**Streptomyces rimosus mycelial proteome: late stationary phase versus early growth arrest (rows 1–304 of 608)**

Streptomyces rimosus ATCC 10970 was cultured in flasks of an oxytetracycline production medium. Mycelium taken at about 85 h, in late stationary phase with pellet fragmentation, was compared with mycelium taken at about 15 h, during exponential growth when a transient arrest of growth occurs. The samples were distinguished by dimethyl isotope labels and analysed in one run.

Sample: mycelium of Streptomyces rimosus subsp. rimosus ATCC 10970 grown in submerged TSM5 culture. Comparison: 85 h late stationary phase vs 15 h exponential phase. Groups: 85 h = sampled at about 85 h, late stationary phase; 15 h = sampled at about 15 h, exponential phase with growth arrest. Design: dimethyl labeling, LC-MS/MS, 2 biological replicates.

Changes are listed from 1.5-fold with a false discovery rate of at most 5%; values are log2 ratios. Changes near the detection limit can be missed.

Of 1720 proteins compared, 300 were higher and 308 lower in “85 h” than in “15 h”.

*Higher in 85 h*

| id | name | log2 ratio |
| --- | --- | --- |
| CP048262.1_prot_QST86555.1_31 | SfnB family sulfur acquisition oxidoreductase | +6.3 |
| CP048262.1_prot_QST86576.1_58 | SDR family oxidoreductase | +5.8 |
| CP048261.1_prot_QST82253.1_4079 | UDP-glucose/GDP-mannose dehydrogenase family protein | +5.6 |
| CP048261.1_prot_QST79585.1_962 | catalase | +5.3 |
| CP048261.1_prot_QST84713.1_6949 | NADP-dependent succinic semialdehyde dehydrogenase | +5.2 |
| CP048261.1_prot_QST84298.1_6455 | PRC-barrel domain containing protein | +5.0 |
| CP048262.1_prot_QST86578.1_60 | amino acid adenylation domain-containing protein | +4.9 |
| CP048261.1_prot_QST84954.1_7237 | CBS domain-containing protein | +4.8 |
| CP048261.1_prot_QST84264.1_6415 | glutathione-dependent formaldehyde dehydrogenase | +4.8 |
| CP048261.1_prot_QST85254.1_7625 | YncE family protein | +4.7 |
| CP048261.1_prot_QST80316.1_1813 | Asp23/Gls24 family envelope stress response protein | +4.6 |
| CP048261.1_prot_QST84035.1_6143 | 2OG-Fe dioxygenase family protein | +4.6 |
| thiC | phosphomethylpyrimidine synthase ThiC | +4.6 |
| CP048262.1_prot_QST86556.1_32 | LLM class flavin-dependent oxidoreductase | +4.5 |
| CP048262.1_prot_QST86577.1_59 | NAD(P)-binding protein | +4.5 |
| CP048261.1_prot_QST79520.1_884 | NAD(P)H-dependent oxidoreductase | +4.5 |
| CP048261.1_prot_QST84265.1_6416 | LLM class F420-dependent oxidoreductase | +4.4 |
| CP048261.1_prot_QST84754.1_6996 | dodecin family protein | +4.4 |
| sfnG | dimethyl sulfone monooxygenase SfnG | +4.4 |
| CP048261.1_prot_QST84775.1_7017 | NAD(P)/FAD-dependent oxidoreductase | +4.4 |
| CP048261.1_prot_QST85381.1_7784 | LLM class F420-dependent oxidoreductase | +4.3 |
| CP048261.1_prot_QST82907.1_4830 | MoaD/ThiS family protein | +4.3 |
| CP048261.1_prot_QST84776.1_7018 | transketolase | +4.2 |
| CP048261.1_prot_QST80313.1_1810 | hypothetical protein | +4.1 |
| CP048261.1_prot_QST84511.1_6698 | SDR family oxidoreductase | +4.1 |
| CP048261.1_prot_QST84217.1_6360 | glycosyltransferase | +4.1 |
| CP048261.1_prot_QST80675.1_2234 | DsbA family protein | +4.0 |
| CP048261.1_prot_QST80322.1_1819 | glyoxalase | +4.0 |
| CP048261.1_prot_QST83582.1_5614 | catalase | +3.9 |
| CP048261.1_prot_QST84262.1_6413 | HAD family hydrolase | +3.9 |
| CP048261.1_prot_QST82702.1_4598 | methyltransferase domain-containing protein | +3.9 |
| CP048261.1_prot_QST85382.1_7785 | hypothetical protein | +3.9 |
| CP048261.1_prot_QST83685.1_5734 | PRC and DUF2382 domain-containing protein | +3.9 |
| CP048261.1_prot_QST79522.1_886 | SDR family oxidoreductase | +3.8 |
| CP048261.1_prot_QST84223.1_6369 | ATP-grasp domain-containing protein | +3.8 |
| CP048261.1_prot_QST85356.1_7755 | aldehyde dehydrogenase family protein | +3.8 |
| CP048261.1_prot_QST81280.1_2954 | hypothetical protein | +3.8 |
| CP048261.1_prot_QST79588.1_965 | hypothetical protein | +3.7 |
| CP048261.1_prot_QST84465.1_6642 | mandelate racemase | +3.7 |
| CP048261.1_prot_QST79209.1_530 | DUF3140 domain-containing protein | +3.7 |
| wrbA | NAD(P)H:quinone oxidoreductase | +3.7 |
| CP048261.1_prot_QST82906.1_4829 | threonine synthase | +3.7 |
| CP048261.1_prot_QST83827.1_5895 | acyl-CoA dehydrogenase | +3.6 |
| CP048261.1_prot_QST81496.1_3204 | SGNH/GDSL hydrolase family protein | +3.6 |
| CP048261.1_prot_QST79523.1_887 | hypothetical protein | +3.5 |
| ssuE | NADPH-dependent FMN reductase | +3.5 |
| CP048261.1_prot_QST81836.1_3596 | glycerol-3-phosphate dehydrogenase/oxidase | +3.5 |
| CP048261.1_prot_QST80908.1_2501 | hypothetical protein | +3.5 |
| CP048261.1_prot_QST84261.1_6412 | thiamine pyrophosphate-requiring protein | +3.5 |
| CP048261.1_prot_QST79500.1_861 | cysteine hydrolase | +3.5 |
| CP048261.1_prot_QST84224.1_6370 | CocE/NonD family hydrolase | +3.5 |
| CP048261.1_prot_QST79521.1_885 | SDR family oxidoreductase | +3.5 |
| CP048261.1_prot_QST79496.1_856 | hypothetical protein | +3.5 |
| CP048261.1_prot_QST86316.1_6362 | SDR family oxidoreductase | +3.5 |
| CP048261.1_prot_QST79499.1_860 | ornithine decarboxylase | +3.4 |
| CP048261.1_prot_QST84032.1_6140 | iron-containing redox enzyme family protein | +3.4 |
| CP048261.1_prot_QST80559.1_2094 | thiazole synthase | +3.4 |
| CP048261.1_prot_QST84460.1_6635 | NADP-dependent oxidoreductase | +3.4 |
| CP048261.1_prot_QST79941.1_1379 | hypothetical protein | +3.4 |
| CP048262.1_prot_QST86566.1_44 | M28 family peptidase | +3.4 |
| CP048261.1_prot_QST83790.1_5853 | thiamine ABC transporter substrate-binding protein | +3.3 |
| CP048261.1_prot_QST84263.1_6414 | SDR family oxidoreductase | +3.3 |
| CP048261.1_prot_QST79600.1_984 | GNAT family N-acetyltransferase | +3.3 |
| CP048261.1_prot_QST81153.1_2800 | xanthine dehydrogenase family protein molybdopterin-binding subunit | +3.3 |
| CP048261.1_prot_QST85666.1_960 | VOC family protein | +3.3 |
| CP048262.1_prot_QST86573.1_55 | TetR family transcriptional regulator | +3.3 |
| CP048261.1_prot_QST84475.1_6655 | SfnB family sulfur acquisition oxidoreductase | +3.3 |
| CP048261.1_prot_QST81195.1_2854 | CoA-acylating methylmalonate-semialdehyde dehydrogenase | +3.3 |
| CP048262.1_prot_QST86696.1_204 | hypothetical protein | +3.2 |
| CP048261.1_prot_QST82002.1_3784 | hypothetical protein | +3.2 |
| CP048261.1_prot_QST85953.1_3291 | peptidase S41 | +3.2 |
| dhaL | dihydroxyacetone kinase subunit L | +3.2 |
| CP048262.1_prot_QST86559.1_36 | M1 family peptidase | +3.2 |
| CP048261.1_prot_QST84300.1_6457 | AMP-binding protein | +3.1 |
| CP048261.1_prot_QST80039.1_1489 | haloacid dehalogenase-like hydrolase | +3.0 |
| CP048261.1_prot_5154 | ATP-binding cassette domain-containing protein | +3.0 |
| CP048261.1_prot_QST84389.1_6557 | FAD-dependent oxidoreductase | +3.0 |
| CP048261.1_prot_QST83243.1_5224 | catalase | +3.0 |
| CP048261.1_prot_QST80324.1_1821 | prolyl oligopeptidase family serine peptidase | +3.0 |
| CP048261.1_prot_QST79083.1_369 | SRPBCC family protein | +3.0 |
| CP048261.1_prot_QST86422.1_7190 | DNA alkylation repair protein | +3.0 |
| nuoF | NADH-quinone oxidoreductase subunit NuoF | +3.0 |
| asnB | asparagine synthase (glutamine-hydrolyzing) | +3.0 |
| CP048261.1_prot_QST80317.1_1814 | hypothetical protein | +2.9 |
| nuoN | NADH-quinone oxidoreductase subunit NuoN | +2.9 |
| CP048261.1_prot_QST81222.1_2888 | NAD-dependent malic enzyme | +2.9 |
| iolC | 5-dehydro-2-deoxygluconokinase | +2.9 |
| CP048261.1_prot_6320 | indole-3-glycerol phosphate synthase | +2.9 |
| CP048261.1_prot_QST85689.1_1182 | PTS fructose transporter subunit IIA | +2.9 |
| CP048261.1_prot_QST85779.1_1870 | endonuclease/exonuclease/phosphatase | +2.9 |
| nuoE | NADH-quinone oxidoreductase subunit NuoE | +2.9 |
| CP048261.1_prot_QST80287.1_1783 | histidine phosphatase family protein | +2.9 |
| CP048261.1_prot_QST80302.1_1799 | S8 family serine peptidase | +2.9 |
| msrA | peptide-methionine (S)-S-oxide reductase MsrA | +2.9 |
| CP048261.1_prot_QST85123.1_7473 | GAF and ANTAR domain-containing protein | +2.8 |
| CP048261.1_prot_QST82218.1_4040 | ATP-dependent DNA ligase | +2.8 |
| CP048261.1_prot_QST81968.1_3742 | NADH-quinone oxidoreductase subunit G | +2.8 |
| CP048261.1_prot_QST83889.1_5962 | PPOX class F420-dependent oxidoreductase | +2.8 |
| CP048261.1_prot_QST84706.1_6941 | phosphoketolase family protein | +2.8 |
| CP048261.1_prot_QST82277.1_4106 | 2-oxo acid dehydrogenase subunit E2 | +2.8 |
| CP048261.1_prot_QST81972.1_3747 | NADH-quinone oxidoreductase subunit B | +2.8 |
| CP048261.1_prot_QST79503.1_865 | hypothetical protein | +2.8 |
| CP048261.1_prot_QST85251.1_7622 | iron-siderophore ABC transporter substrate-binding protein | +2.7 |
| CP048261.1_prot_QST84486.1_6669 | 4a-hydroxytetrahydrobiopterin dehydratase | +2.7 |
| CP048261.1_prot_QST81204.1_2865 | Gfo/Idh/MocA family oxidoreductase | +2.7 |
| CP048261.1_prot_QST79257.1_579 | SDR family oxidoreductase | +2.7 |
| CP048261.1_prot_QST85000.1_7299 | hypothetical protein | +2.7 |
| CP048261.1_prot_QST80314.1_1811 | Asp23/Gls24 family envelope stress response protein | +2.7 |
| CP048261.1_prot_QST84696.1_6931 | DUF427 domain-containing protein | +2.7 |
| CP048261.1_prot_QST80520.1_2051 | alkaline phosphatase | +2.7 |
| CP048261.1_prot_QST86469.1_7535 | methyltransferase | +2.7 |
| CP048261.1_prot_QST85869.1_2606 | hypothetical protein | +2.7 |
| CP048261.1_prot_QST85162.1_7523 | hypothetical protein | +2.7 |
| CP048261.1_prot_QST79524.1_888 | DUF2795 domain-containing protein | +2.6 |
| CP048261.1_prot_QST81199.1_2859 | TIM barrel protein | +2.6 |
| CP048261.1_prot_QST86018.1_3819 | beta-phosphoglucomutase family hydrolase | +2.6 |
| CP048261.1_prot_QST83541.1_5570 | ATP-binding cassette domain-containing protein | +2.6 |
| CP048261.1_prot_QST84193.1_6329 | type 1 glutamine amidotransferase | +2.6 |
| CP048261.1_prot_QST81933.1_3702 | hypothetical protein | +2.6 |
| CP048261.1_prot_QST84473.1_6653 | monooxygenase | +2.6 |
| CP048261.1_prot_QST84278.1_6433 | pyruvate dehydrogenase | +2.6 |
| CP048261.1_prot_QST85173.1_7534 | AMP-binding protein | +2.5 |
| dhaK | dihydroxyacetone kinase subunit DhaK | +2.5 |
| CP048261.1_prot_QST79498.1_859 | molybdopterin-dependent oxidoreductase | +2.5 |
| CP048261.1_prot_QST84398.1_6567 | TIGR03842 family LLM class F420-dependent oxidoreductase | +2.5 |
| CP048261.1_prot_QST83255.1_5239 | ROK family protein | +2.5 |
| CP048261.1_prot_QST82074.1_3869 | MFS transporter | +2.5 |
| clpB | ATP-dependent chaperone ClpB | +2.5 |
| CP048261.1_prot_QST82838.1_4750 | sulfurtransferase | +2.5 |
| CP048261.1_prot_QST83513.1_5540 | serine hydroxymethyltransferase | +2.5 |
| CP048261.1_prot_QST80050.1_1502 | siderophore-interacting protein | +2.5 |
| CP048261.1_prot_QST86038.1_3965 | MerR family transcriptional regulator | +2.4 |
| CP048261.1_prot_QST83320.1_5314 | magnesium transporter | +2.4 |
| CP048261.1_prot_QST79553.1_924 | hypothetical protein | +2.4 |
| CP048261.1_prot_QST86329.1_6458 | AMP-binding protein | +2.4 |
| CP048261.1_prot_QST83692.1_5741 | 3-isopropylmalate dehydrogenase | +2.4 |
| CP048261.1_prot_QST83372.1_5371 | hypothetical protein | +2.4 |
| CP048261.1_prot_QST80319.1_1816 | hypothetical protein | +2.4 |
| CP048261.1_prot_QST80974.1_2587 | pyridoxal-phosphate dependent enzyme | +2.4 |
| CP048261.1_prot_QST81432.1_3128 | mannose-6-phosphate isomerase | +2.4 |
| paaN | phenylacetic acid degradation protein PaaN | +2.3 |
| CP048261.1_prot_QST81971.1_3745 | NADH-quinone oxidoreductase subunit D | +2.3 |
| arc | proteasome ATPase | +2.3 |
| CP048261.1_prot_QST85806.1_2113 | endonuclease | +2.3 |
| CP048261.1_prot_QST84888.1_7153 | YjbQ family protein | +2.3 |
| CP048261.1_prot_QST80589.1_2129 | aminotransferase class V-fold PLP-dependent enzyme | +2.3 |
| CP048261.1_prot_QST86005.1_3746 | NADH-quinone oxidoreductase subunit C | +2.3 |
| CP048261.1_prot_QST80244.1_1733 | NUDIX hydrolase | +2.3 |
| CP048261.1_prot_QST84405.1_6574 | NAD(P)/FAD-dependent oxidoreductase | +2.3 |
| CP048261.1_prot_QST84855.1_7111 | PPOX class F420-dependent oxidoreductase | +2.3 |
| CP048261.1_prot_QST83246.1_5228 | class II fumarate hydratase | +2.2 |
| CP048262.1_prot_QST86572.1_54 | MFS transporter | +2.2 |

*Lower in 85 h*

| gene or accession | name | log2 ratio |
| --- | --- | --- |
| rpsT | 30S ribosomal protein S20 | -5.0 |
| rpmB | 50S ribosomal protein L28 | -4.9 |
| rpmI | 50S ribosomal protein L35 | -4.7 |
| rplX | 50S ribosomal protein L24 | -4.4 |
| rplD | 50S ribosomal protein L4 | -4.2 |
| rpmA | 50S ribosomal protein L27 | -4.1 |
| ectB | diaminobutyrate--2-oxoglutarate transaminase | -3.7 |
| CP048261.1_prot_QST83688.1_5737 | proline dehydrogenase | -3.6 |
| rpsF | 30S ribosomal protein S6 | -3.6 |
| rpsK | 30S ribosomal protein S11 | -3.5 |
| CP048261.1_prot_QST86338.1_6540 | hemin transporter | -3.5 |
| ectA | diaminobutyrate acetyltransferase | -3.5 |
| rpmG | 50S ribosomal protein L33 | -3.3 |
| rpsQ | 30S ribosomal protein S17 | -3.3 |
| CP048261.1_prot_QST83231.1_5212 | peroxiredoxin | -3.3 |
| CP048261.1_prot_QST83389.1_5390 | ribonucleotide-diphosphate reductase subunit beta | -3.3 |
| CP048261.1_prot_2834 | sensor histidine kinase | -3.2 |
| CP048261.1_prot_QST82877.1_4796 | CarD family transcriptional regulator | -3.1 |
| CP048261.1_prot_QST80988.1_2604 | general stress protein | -3.1 |
| CP048261.1_prot_QST83947.1_6029 | hypothetical protein | -3.1 |
| CP048261.1_prot_QST81140.1_2785 | acyl-ACP desaturase | -3.1 |
| rplU | 50S ribosomal protein L21 | -3.1 |
| CP048261.1_prot_QST80927.1_2524 | MFS transporter | -3.0 |
| rpsS | 30S ribosomal protein S19 | -3.0 |
| CP048261.1_prot_QST79873.1_1301 | NAD(P)-binding protein | -3.0 |
| CP048261.1_prot_QST79994.1_1435 | N-acetyl-gamma-glutamyl-phosphate reductase | -3.0 |
| rpmD | 50S ribosomal protein L30 | -3.0 |
| CP048261.1_prot_QST81997.1_3778 | 4-hydroxybenzoate octaprenyltransferase | -3.0 |
| hflX |  | -2.9 |
| rpsJ | 30S ribosomal protein S10 | -2.9 |
| rplW | 50S ribosomal protein L23 | -2.9 |
| CP048261.1_prot_QST79979.1_1420 | argininosuccinate synthase | -2.9 |
| CP048261.1_prot_QST81999.1_3780 | PLDc_N domain-containing protein | -2.8 |
| CP048261.1_prot_QST86119.1_4766 | helix-turn-helix domain-containing protein | -2.8 |
| CP048261.1_prot_QST80048.1_1499 | ABC transporter permease subunit | -2.8 |
| pflB | formate C-acetyltransferase | -2.8 |
| rplB | 50S ribosomal protein L2 | -2.8 |
| CP048261.1_prot_QST80464.1_1988 | hypothetical protein | -2.8 |
| rplL | 50S ribosomal protein L7/L12 | -2.8 |
| rpsM | 30S ribosomal protein S13 | -2.8 |
| CP048261.1_prot_QST83390.1_5391 | ribonucleoside-diphosphate reductase subunit alpha | -2.8 |
| CP048261.1_prot_QST84392.1_6561 | cold-shock protein | -2.8 |
| CP048261.1_prot_QST83710.1_5762 | HAMP domain-containing protein | -2.8 |
| CP048261.1_prot_QST82827.1_4738 | asparaginase | -2.7 |
| CP048261.1_prot_QST83540.1_5568 | ATP-binding cassette domain-containing protein | -2.7 |
| CP048261.1_prot_QST84911.1_7184 | DUF2510 domain-containing protein | -2.7 |
| CP048261.1_prot_QST80049.1_1500 | glycine betaine/L-proline ABC transporter ATP-binding protein | -2.7 |
| CP048261.1_prot_QST82091.1_3893 | DEAD/DEAH box helicase | -2.7 |
| rplM | 50S ribosomal protein L13 | -2.7 |
| CP048261.1_prot_QST82587.1_4466 | FAD-dependent oxidoreductase | -2.7 |
| CP048261.1_prot_QST80284.1_1780 | FHA domain-containing protein | -2.7 |
| CP048261.1_prot_QST84422.1_6593 | phosphatidylserine decarboxylase | -2.7 |
| CP048261.1_prot_QST83849.1_5918 | WXG100 family type VII secretion target | -2.7 |
| CP048261.1_prot_QST82936.1_4863 | DUF3027 domain-containing protein | -2.7 |
| CP048261.1_prot_QST83133.1_5094 | adenosine deaminase | -2.7 |
| CP048261.1_prot_QST84798.1_7040 | terpene synthase | -2.6 |
| CP048261.1_prot_QST82315.1_4152 | DUF3566 domain-containing protein | -2.6 |
| argG | argininosuccinate synthase | -2.6 |
| CP048261.1_prot_QST84640.1_6857 | RNA-binding transcriptional accessory protein | -2.6 |
| rplO | 50S ribosomal protein L15 | -2.6 |
| CP048261.1_prot_QST80075.1_1528 | ABC transporter substrate-binding protein | -2.6 |
| murA | UDP-N-acetylglucosamine 1-carboxyvinyltransferase | -2.6 |
| CP048261.1_prot_QST83853.1_5922 | hypothetical protein | -2.6 |
| rplC | 50S ribosomal protein L3 | -2.6 |
| CP048261.1_prot_QST80981.1_2594 | adenosine deaminase | -2.5 |
| rplJ | 50S ribosomal protein L10 | -2.5 |
| rpmH | 50S ribosomal protein L34 | -2.5 |
| rplK | 50S ribosomal protein L11 | -2.5 |
| rplR | 50S ribosomal protein L18 | -2.5 |
| CP048261.1_prot_QST82480.1_4340 | PAS domain-containing protein | -2.5 |
| CP048261.1_prot_QST83909.1_5987 | cold-shock protein | -2.5 |
| rpsP | 30S ribosomal protein S16 | -2.5 |
| narH | nitrate reductase subunit beta | -2.4 |
| rpsI | 30S ribosomal protein S9 | -2.4 |
| CP048261.1_prot_QST82223.1_4046 | VWA domain-containing protein | -2.4 |
| glmS | glutamine--fructose-6-phosphate transaminase (isomerizing) | -2.4 |
| CP048261.1_prot_QST80936.1_2538 | ketoacyl-ACP synthase III | -2.4 |
| argJ | bifunctional glutamate N-acetyltransferase/amino-acid acetyltransferase ArgJ | -2.4 |
| CP048261.1_prot_QST86237.1_5757 | roadblock/LC7 domain-containing protein | -2.4 |
| rplF | 50S ribosomal protein L6 | -2.4 |
| cobT | nicotinate-nucleotide--dimethylbenzimidazole phosphoribosyltransferase | -2.4 |
| CP048261.1_prot_QST83486.1_5507 | cytochrome P450 | -2.4 |
| nadA | quinolinate synthase NadA | -2.4 |
| CP048261.1_prot_QST82100.1_3902 | DUF3073 domain-containing protein | -2.4 |
| CP048261.1_prot_QST84909.1_7182 | hypothetical protein | -2.4 |
| CP048261.1_prot_QST79473.1_830 | nitrate reductase subunit alpha | -2.4 |
| CP048261.1_prot_QST83869.1_5942 | insulinase family protein | -2.3 |
| CP048261.1_prot_QST79212.1_533 | ribonuclease HI | -2.3 |
| hemG | protoporphyrinogen oxidase | -2.3 |
| CP048261.1_prot_QST79969.1_1409 | ATP-binding cassette domain-containing protein | -2.3 |
| CP048261.1_prot_QST82588.1_4467 | flavohemoprotein | -2.3 |
| CP048261.1_prot_QST81916.1_3682 | 30S ribosomal protein S12 | -2.3 |
| CP048261.1_prot_QST83850.1_5919 | WXG100 family type VII secretion target | -2.3 |
| CP048261.1_prot_QST82268.1_4096 | pyridoxamine 5-phosphate oxidase family protein | -2.3 |
| CP048261.1_prot_QST82393.1_4240 | LLM class flavin-dependent oxidoreductase | -2.3 |
| CP048261.1_prot_QST84226.1_6372 | trypsin-like peptidase domain-containing protein | -2.3 |
| CP048261.1_prot_QST79626.1_1012 | pyridoxal phosphate-dependent aminotransferase | -2.3 |
| narI | respiratory nitrate reductase subunit gamma | -2.2 |
| hemC | hydroxymethylbilane synthase | -2.2 |
| rimO | 30S ribosomal protein S12 methylthiotransferase RimO | -2.2 |
| pdxT | pyridoxal 5-phosphate synthase glutaminase subunit PdxT | -2.2 |
| CP048261.1_prot_QST82127.1_3935 | hypothetical protein | -2.2 |
| rplI | 50S ribosomal protein L9 | -2.2 |
| rplQ | 50S ribosomal protein L17 | -2.2 |
| CP048261.1_prot_QST81899.1_3664 | 50S ribosomal protein L29 | -2.2 |
| CP048261.1_prot_QST81176.1_2831 | ATP-binding protein | -2.2 |
| rpsO | 30S ribosomal protein S15 | -2.2 |
| CP048261.1_prot_QST84658.1_6878 | ABC transporter ATP-binding protein | -2.2 |
| CP048261.1_prot_QST82177.1_3996 | AAA family ATPase | -2.2 |
| rpsC | 30S ribosomal protein S3 | -2.2 |
| CP048261.1_prot_QST84657.1_6877 | ABC transporter permease | -2.1 |
| murJ | murein biosynthesis integral membrane protein MurJ | -2.1 |
| CP048261.1_prot_QST82582.1_4461 | class I SAM-dependent methyltransferase | -2.1 |
| dnaA | chromosomal replication initiator protein DnaA | -2.1 |
| rpsH | 30S ribosomal protein S8 | -2.1 |
| rpsD | 30S ribosomal protein S4 | -2.1 |
| CP048261.1_prot_QST80938.1_2540 | beta-ketoacyl- | -2.1 |
| CP048261.1_prot_QST83543.1_5572 | hypothetical protein | -2.1 |
| CP048261.1_prot_QST81235.1_2901 | TetR/AcrR family transcriptional regulator | -2.1 |
| CP048261.1_prot_QST81173.1_2824 | Cys-Gln thioester bond-forming surface protein | -2.1 |
| rplA | 50S ribosomal protein L1 | -2.0 |
| CP048261.1_prot_QST81357.1_3043 | molybdopterin-dependent oxidoreductase | -2.0 |
| rpsR | 30S ribosomal protein S18 | -2.0 |
| CP048261.1_prot_QST82044.1_3835 | bifunctional uroporphyrinogen-III C-methyltransferase/uroporphyrinogen-III synthase | -2.0 |
| rplT | 50S ribosomal protein L20 | -2.0 |
| CP048261.1_prot_QST82128.1_3936 | SAM-dependent DNA methyltransferase | -2.0 |
| CP048261.1_prot_QST81530.1_3242 | hypothetical protein | -2.0 |
| CP048261.1_prot_QST83297.1_5286 | hypothetical protein | -2.0 |
| rlmN | 23S rRNA (adenine(2503)-C(2))-methyltransferase RlmN | -2.0 |
| rplE | 50S ribosomal protein L5 | -1.9 |
| CP048261.1_prot_QST84142.1_6267 | UDP-N-acetylglucosamine 1-carboxyvinyltransferase | -1.9 |
| recA | recombinase RecA | -1.9 |
| CP048261.1_prot_QST80882.1_2471 | HAD-IA family hydrolase | -1.9 |
| nirD | nitrite reductase small subunit NirD | -1.9 |
| rpsB | 30S ribosomal protein S2 | -1.9 |
| rpsG | 30S ribosomal protein S7 | -1.9 |
| rplP | 50S ribosomal protein L16 | -1.9 |
| rpsE | 30S ribosomal protein S5 | -1.9 |
| whiA | DNA-binding protein WhiA | -1.9 |
| CP048261.1_prot_QST83198.1_5169 | pyridoxal phosphate-dependent aminotransferase | -1.9 |
| rplS | 50S ribosomal protein L19 | -1.9 |
| CP048261.1_prot_QST82102.1_3904 | amidophosphoribosyltransferase | -1.9 |
| rplN | 50S ribosomal protein L14 | -1.9 |
| CP048261.1_prot_QST80838.1_2421 | class I SAM-dependent methyltransferase | -1.9 |
| CP048261.1_prot_QST82343.1_4180 | inositol-3-phosphate synthase | -1.9 |
| CP048261.1_prot_QST84196.1_6333 | hypothetical protein | -1.9 |
| CP048261.1_prot_QST80840.1_2423 | hypothetical protein | -1.9 |
| CP048261.1_prot_QST79970.1_1410 | HAD family hydrolase | -1.9 |
| CP048261.1_prot_QST81027.1_2652 | isoprenyl transferase | -1.8 |
| argB | acetylglutamate kinase | -1.8 |
| alaS | alanine--tRNA ligase | -1.8 |
| CP048261.1_prot_QST84100.1_6214 | 3 terminal RNA ribose 2-O-methyltransferase Hen1 | -1.8 |

Many ribosomal proteins, the ribonucleotide reductase beta subunit, the CarD family transcriptional regulator, HflX and the ectoine enzymes EctA and EctB are lower in late stationary phase. Two catalases, an Asp23/Gls24 family envelope stress protein, ClpB and several F420- and flavin-dependent oxidoreductases rise, pointing to oxidative and envelope stress responses in ageing mycelium. Sulfur-acquisition enzymes SfnB and SfnG also increase strongly.